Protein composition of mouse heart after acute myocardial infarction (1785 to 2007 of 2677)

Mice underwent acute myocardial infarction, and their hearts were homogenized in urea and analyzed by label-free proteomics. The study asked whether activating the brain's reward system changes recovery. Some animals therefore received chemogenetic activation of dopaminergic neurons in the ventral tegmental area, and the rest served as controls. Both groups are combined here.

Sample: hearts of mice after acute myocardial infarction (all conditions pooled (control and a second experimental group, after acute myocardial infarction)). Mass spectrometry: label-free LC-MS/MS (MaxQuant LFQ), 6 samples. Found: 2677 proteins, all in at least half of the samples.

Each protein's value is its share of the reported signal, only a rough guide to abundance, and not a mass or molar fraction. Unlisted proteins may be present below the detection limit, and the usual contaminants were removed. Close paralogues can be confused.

Rank	Gene	Name	Share (ppm)	Found in
1785	Rnpep	Aminopeptidase B	8.1	5/6
1786	Ndufaf5	Arginine-hydroxylase NDUFAF5, mitochondrial	8.1	6/6
1787	Lbr	Delta(14)-sterol reductase LBR	8.1	5/6
1788	Tubb2a	Tubulin beta-2A chain	8.1	6/6
1789	Fundc2	FUN14 domain-containing protein 2	8	6/6
1790	Dynll1	Dynein light chain 1, cytoplasmic	8	6/6
1791	Myh15	Myosin, heavy chain 15	8	4/6
1792	Ruvbl1	RuvB-like 1	8	6/6
1793	Csrp2	Cysteine and glycine-rich protein 2	8	3/6
1794	Ddx3y	ATP-dependent RNA helicase DDX3Y	7.9	6/6
1795	Pank4	4'-phosphopantetheine phosphatase	7.9	6/6
1796	Hsd17b11	Estradiol 17-beta-dehydrogenase 11	7.9	6/6
1797	Zmpste24	CAAX prenyl protease 1 homolog	7.9	6/6
1798	Ctsc	Dipeptidyl peptidase 1	7.9	4/6
1799	Srm	Spermidine synthase	7.9	6/6
1800	Ssr1	Translocon-associated protein subunit alpha	7.9	6/6
1801	Ppp1r12a	Protein phosphatase 1 regulatory subunit 12A	7.9	6/6
1802	Surf1	Surfeit locus protein 1	7.9	6/6
1803	Pam	Peptidyl-glycine alpha-amidating monooxygenase	7.9	4/6
1804	Mettl7a1	Methyltransf_11 domain-containing protein	7.9	6/6
1805	Farsb	Phenylalanine--tRNA ligase beta subunit	7.9	5/6
1806	Serpina10	Protein Z-dependent protease inhibitor	7.8	6/6
1807	Purb	Transcriptional regulator protein Pur-beta	7.8	6/6
1808	Atxn10	Ataxin-10	7.8	6/6
1809	Get3	ATPase GET3	7.8	6/6
1810	Vamp8	Vesicle-associated membrane protein 8	7.8	6/6
1811	Mrpl39	Large ribosomal subunit protein mL39	7.8	6/6
1812	Scfd1	Sec1 family domain-containing protein 1	7.8	6/6
1813	Qki	KH domain-containing RNA-binding protein QKI	7.8	6/6
1814	Dbnl	Drebrin-like protein	7.8	6/6
1815	Pam16	Mitochondrial import inner membrane translocase subunit TIM16	7.8	6/6
1816	Anp32e	Acidic leucine-rich nuclear phosphoprotein 32 family member E	7.7	6/6
1817	Cd44	CD44 antigen	7.7	6/6
1818	Rbpms	RNA-binding protein with multiple splicing	7.7	6/6
1819	Dnajc5	DnaJ homolog subfamily C member 5	7.7	6/6
1820	Blvra	Biliverdin reductase A	7.7	6/6
1821	Srrt	Serrate RNA effector molecule homolog	7.7	6/6
1822	Sec23ip	SEC23-interacting protein	7.7	6/6
1823	Thy1	Thy-1 membrane glycoprotein	7.6	6/6
1824	Hcls1	Hematopoietic lineage cell-specific protein	7.6	6/6
1825	Hacd1	Very-long-chain (3R)-3-hydroxyacyl-CoA dehydratase 1	7.6	6/6
1826	Ptpa	Serine/threonine-protein phosphatase 2A activator	7.6	6/6
1827	Mrpl13	Large ribosomal subunit protein uL13m	7.6	6/6
1828	Dbn1	Drebrin	7.6	6/6
1829	Mrpl1	Large ribosomal subunit protein uL1m	7.6	6/6
1830	Chchd6	MICOS complex subunit Mic25	7.6	6/6
1831	Abcf2	ATP-binding cassette sub-family F member 2	7.6	6/6
1832	Cul5	Cullin-5	7.5	6/6
1833	Tollip	Toll-interacting protein	7.5	6/6
1834	Rbm24/Rbm38	RNA-binding protein 24	7.5	6/6
1835	Maip1	m-AAA protease-interacting protein 1, mitochondrial	7.5	6/6
1836	Enah	Protein enabled homolog	7.5	5/6
1837	Jpt1	Jupiter microtubule associated homolog 1	7.5	5/6
1838	Hamp	Hepcidin	7.4	5/6
1839	Sqstm1	Sequestosome-1	7.4	6/6
1840	Dmac2l	ATP synthase subunit s, mitochondrial	7.4	6/6
1841	Eif3k	Eukaryotic translation initiation factor 3 subunit K	7.4	6/6
1842	Pros1	Vitamin K-dependent protein S	7.4	6/6
1843	Mrpl37	Large ribosomal subunit protein mL37	7.4	6/6
1844	Masp1	Mannan-binding lectin serine protease 1	7.4	5/6
1845	Tap1	Antigen peptide transporter 1	7.4	6/6
1846	Grsf1	G-rich sequence factor 1	7.4	5/6
1847	Mydgf	Myeloid-derived growth factor	7.3	5/6
1848	Timm21	Mitochondrial import inner membrane translocase subunit Tim21	7.3	6/6
1849	Ptgis	Prostacyclin synthase	7.3	5/6
1850	Dnajb11	DnaJ homolog subfamily B member 11	7.2	6/6
1851	Pck2	Phosphoenolpyruvate carboxykinase [GTP], mitochondrial	7.2	6/6
1852	Rexo2	Oligoribonuclease, mitochondrial	7.2	6/6
1853	Mrps9	Small ribosomal subunit protein uS9m	7.2	6/6
1854	Hnrnpul2	Heterogeneous nuclear ribonucleoprotein U-like protein 2	7.2	6/6
1855	Myzap	Myocardial zonula adherens protein	7.2	6/6
1856	Dctn3	Dynactin subunit 3	7.2	6/6
1857	Mrpl15	Large ribosomal subunit protein uL15m	7.1	6/6
1858	Mrps27	Small ribosomal subunit protein mS27	7.1	6/6
1859	Ap2a1	AP-2 complex subunit alpha-1	7.1	6/6
1860	U2af1	Splicing factor U2AF 35 kDa subunit	7.1	6/6
1861	Mesd	LRP chaperone MESD	7.1	6/6
1862	Mrps30	Large ribosomal subunit protein mL65	7.1	6/6
1863	Mat2a	S-adenosylmethionine synthase isoform type-2	7.1	6/6
1864	Sub1	Activated RNA polymerase II transcriptional coactivator p15	7.1	6/6
1865	Epb41l2	Band 4.1-like protein 2	7	6/6
1866	Msrb3	Methionine-R-sulfoxide reductase B3, mitochondrial	7	6/6
1867	Gsk3b	Glycogen synthase kinase-3 beta	7	6/6
1868	Eif5	Eukaryotic translation initiation factor 5	7	6/6
1869	F12	Coagulation factor XII	7	6/6
1870	Ghitm	Growth hormone-inducible transmembrane protein	7	6/6
1871	Rras	Ras-related protein R-Ras	7	6/6
1872	Tmx4	Thioredoxin-related transmembrane protein 4	7	6/6
1873	Mrps28	Small ribosomal subunit protein bS1m	7	6/6
1874	ENSMUSG00000116563	Predicted gene, 56451	6.9	6/6
1875	Pxmp2	Peroxisomal membrane protein 2	6.9	6/6
1876	Ppp1r3a	Protein phosphatase 1 regulatory subunit 3A	6.9	6/6
1877	Gfer	FAD-linked sulfhydryl oxidase ALR	6.9	6/6
1878	Gnpat	Dihydroxyacetone phosphate acyltransferase	6.9	6/6
1879	Erap1	Endoplasmic reticulum aminopeptidase 1	6.9	6/6
1880	Eftud2	116 kDa U5 small nuclear ribonucleoprotein component	6.9	6/6
1881	Pdcd6	Programmed cell death protein 6	6.9	6/6
1882	Myl9	Myosin regulatory light polypeptide 9	6.8	6/6
1883	Clpx	ATP-dependent clpX-like chaperone, mitochondrial	6.8	6/6
1884	Mri1	Methylthioribose-1-phosphate isomerase	6.7	6/6
1885	Impa1	Inositol monophosphatase 1	6.7	6/6
1886	Cmpk2	UMP-CMP kinase 2, mitochondrial	6.7	6/6
1887	Rcc1	Regulator of chromosome condensation	6.7	6/6
1888	Cd200	OX-2 membrane glycoprotein	6.7	6/6
1889	Dhrs11	Dehydrogenase/reductase SDR family member 11	6.7	6/6
1890	H2-L	H-2 class I histocompatibility antigen, L-D alpha chain	6.6	6/6
1891	Ptprc	Receptor-type tyrosine-protein phosphatase C	6.6	6/6
1892	Gmfb	Glia maturation factor beta	6.6	5/6
1893	Ppic	Peptidyl-prolyl cis-trans isomerase C	6.5	6/6
1894	Ptgr1	Prostaglandin reductase 1	6.5	4/6
1895	Ddx6	Probable ATP-dependent RNA helicase DDX6	6.5	6/6
1896	Kpna1	Importin subunit alpha-5	6.5	6/6
1897	Dynlt3	Dynein light chain Tctex-type 3	6.5	6/6
1898	Ucp3	Putative mitochondrial transporter UCP3	6.5	6/6
1899	Eif1a	Eukaryotic translation initiation factor 1A	6.5	6/6
1900	Arpc1a	Actin-related protein 2/3 complex subunit 1A	6.5	6/6
1901	Podxl	Podocalyxin	6.5	6/6
1902	Lmf2	Lipase maturation factor 2	6.5	6/6
1903	Wfs1	Wolframin	6.5	6/6
1904	Mapt	Microtubule-associated protein tau	6.5	6/6
1905	Anpep	Aminopeptidase N	6.5	6/6
1906	Pcyt1a/Pcyt1b	Choline-phosphate cytidylyltransferase A	6.5	6/6
1907	Gclm	Glutamate--cysteine ligase regulatory subunit	6.5	6/6
1908	Srsf6	Serine/arginine-rich splicing factor 6	6.4	6/6
1909	Aldh3a2	Aldehyde dehydrogenase family 3 member A2	6.4	6/6
1910	Adamtsl5	ADAMTS-like 5	6.4	6/6
1911	Pbrm1	Protein polybromo-1	6.4	4/6
1912	Faf2	FAS-associated factor 2	6.4	6/6
1913	Basp1	Brain acid soluble protein 1	6.4	5/6
1914	Parva	Alpha-parvin	6.4	5/6
1915	Cd47	Leukocyte surface antigen CD47	6.4	6/6
1916	Lamtor1	Ragulator complex protein LAMTOR1	6.4	6/6
1917	Cul4a/Cul4b	Cullin-4A	6.4	6/6
1918	Kctd12	BTB/POZ domain-containing protein KCTD12	6.3	4/6
1919	Celf2	CUGBP Elav-like family member 2	6.3	6/6
1920	Syne2	Nesprin-2	6.3	6/6
1921	Psmd9	26S proteasome non-ATPase regulatory subunit 9	6.3	6/6
1922	Adprh	ADP-ribosylhydrolase ARH1	6.2	6/6
1923	Fmo1	Flavin-containing monooxygenase 1	6.2	6/6
1924	Mrpl53	Large ribosomal subunit protein mL53	6.2	6/6
1925	Hnrnpll	Heterogeneous nuclear ribonucleoprotein L-like	6.2	5/6
1926	Tefm	Transcription elongation factor, mitochondrial	6.2	6/6
1927	Tpr	Nucleoprotein TPR	6.2	5/6
1928	Bri3bp	BRI3-binding protein	6.2	5/6
1929	Cd34	Hematopoietic progenitor cell antigen CD34	6.2	6/6
1930	Ahcyl1/Ahcyl2	S-adenosylhomocysteine hydrolase-like protein 1	6.2	6/6
1931	Ndufaf1	Complex I intermediate-associated protein 30, mitochondrial	6.2	6/6
1932	H2-K1	H-2 class I histocompatibility antigen, K-B alpha chain	6.2	6/6
1933	Myo1d	Unconventional myosin-Id	6.2	6/6
1934	Hnrnpdl	Heterogeneous nuclear ribonucleoprotein D-like	6.2	6/6
1935	Tmem205	Transmembrane protein 205	6.1	6/6
1936	Mtif2	Translation initiation factor IF-2, mitochondrial	6.1	6/6
1937	Fars2	Phenylalanine--tRNA ligase, mitochondrial	6.1	6/6
1938	Gfpt1	Glutamine--fructose-6-phosphate aminotransferase [isomerizing] 1	6.1	6/6
1939	Oas1a	2'-5'-oligoadenylate synthase 1A	6.1	5/6
1940	Dad1	Dolichyl-diphosphooligosaccharide--protein glycosyltransferase subunit DAD1	6.1	6/6
1941	Ddx19a	ATP-dependent RNA helicase DDX19A	6.1	6/6
1942	Raly	RNA-binding protein Raly	6	6/6
1943	Hnrnpr	Heterogeneous nuclear ribonucleoprotein R	6	6/6
1944	Mtg1	Mitochondrial ribosome-associated GTPase 1	6	5/6
1945	Dap3	Small ribosomal subunit protein mS29	6	6/6
1946	Eif2a	Eukaryotic translation initiation factor 2A	6	5/6
1947	Cnn2	Calponin-2	6	6/6
1948	Flad1	FAD synthase	5.9	6/6
1949	Niban2	Protein Niban 2	5.9	4/6
1950	Habp2	Factor VII-activating protease	5.9	6/6
1951	Nploc4	Nuclear protein localization protein 4 homolog	5.9	6/6
1952	Pdlim7	PDZ and LIM domain protein 7	5.9	6/6
1953	Mrpl24	Large ribosomal subunit protein uL24m	5.8	6/6
1954	Loxl2	Lysyl oxidase homolog 2	5.8	6/6
1955	Cpsf6	Cleavage and polyadenylation specificity factor subunit 6	5.8	6/6
1956	Emc8	ER membrane protein complex subunit 8	5.8	6/6
1957	Mrpl46	Large ribosomal subunit protein mL46	5.8	6/6
1958	Pygl	Glycogen phosphorylase, liver form	5.8	6/6
1959	Niban1	Protein Niban 1	5.8	6/6
1960	Luc7l2	Putative RNA-binding protein Luc7-like 2	5.8	6/6
1961	Camk1	Calcium/calmodulin-dependent protein kinase type 1	5.8	6/6
1962	Irgm1	Immunity-related GTPase family M protein 1	5.7	6/6
1963	Mrpl16	Large ribosomal subunit protein uL16m	5.7	6/6
1964	Atp2b1	Plasma membrane calcium-transporting ATPase 1	5.7	6/6
1965	Pclo	Protein piccolo	5.7	5/6
1966	Emc2	ER membrane protein complex subunit 2	5.7	6/6
1967	Atp6v1e1	V-type proton ATPase subunit E 1	5.7	6/6
1968	Memo1	Protein MEMO1	5.7	6/6
1969	Stat1	Signal transducer and activator of transcription 1	5.7	6/6
1970	Atp6v1g1	V-type proton ATPase subunit G 1	5.7	6/6
1971	Thbs4	Thrombospondin-4	5.7	3/6
1972	Fkbp10	Peptidyl-prolyl cis-trans isomerase FKBP10	5.7	6/6
1973	Camk2a	Calcium/calmodulin-dependent protein kinase type II subunit alpha	5.7	6/6
1974	Mrpl58	Large ribosomal subunit protein mL62	5.7	6/6
1975	Plin5	Perilipin-5	5.7	5/6
1976	Coro6	Coronin-6	5.6	6/6
1977	Akr1b8	Aldose reductase-related protein 2	5.6	3/6
1978	Bclaf1	Bcl-2-associated transcription factor 1	5.6	6/6
1979	Dnajc3	DnaJ homolog subfamily C member 3	5.6	5/6
1980	Lxn	Latexin	5.6	5/6
1981	Rnf114	E3 ubiquitin-protein ligase RNF114	5.6	6/6
1982	Mrpl38	Large ribosomal subunit protein mL38	5.6	6/6
1983	Myl11	Myosin regulatory light chain 11	5.6	6/6
1984	Igkv17-127	Ig-like domain-containing protein	5.6	5/6
1985	Rhot2	Mitochondrial Rho GTPase 2	5.6	6/6
1986	Lamtor3	Ragulator complex protein LAMTOR3	5.6	6/6
1987	Crp	C-reactive protein	5.6	5/6
1988	Tbcb	Tubulin-folding cofactor B	5.6	5/6
1989	Snrpc	U1 small nuclear ribonucleoprotein C	5.6	6/6
1990	Mrps35	Small ribosomal subunit protein mS35	5.6	6/6
1991	Arf6	ADP-ribosylation factor 6	5.5	6/6
1992	Pfdn2	Prefoldin subunit 2	5.5	6/6
1993	Mrpl30	Large ribosomal subunit protein uL30m	5.5	6/6
1994	Ighv1-72/Ighv1-62-3	Ig heavy chain V region 1-72	5.5	6/6
1995	C6	Complement component C6	5.5	6/6
1996	Gsta3/Gsta1	Glutathione S-transferase A3	5.5	6/6
1997	Ighv6-3	Ig heavy chain V-III region ABE-47N	5.4	6/6
1998	Diablo	Diablo IAP-binding mitochondrial protein	5.4	6/6
1999	Uba2	SUMO-activating enzyme subunit 2	5.4	6/6
2000	Dlg1	Disks large homolog 1	5.4	5/6
2001	Kyat1	Kynurenine--oxoglutarate transaminase 1	5.4	6/6
2002	Fyco1	FYVE and coiled-coil domain-containing protein 1	5.4	4/6
2003	Igkv9-124	Ig-like domain-containing protein	5.4	5/6
2004	Ifi211/Ifi205a	Interferon-activable protein 211	5.4	5/6
2005	Tacc1	Transforming acidic coiled-coil-containing protein 1	5.4	4/6
2006	FAM120A	Constitutive coactivator of PPAR-gamma-like protein 1	5.4	6/6
2007	Sec11a	Signal peptidase complex catalytic subunit SEC11A	5.4	5/6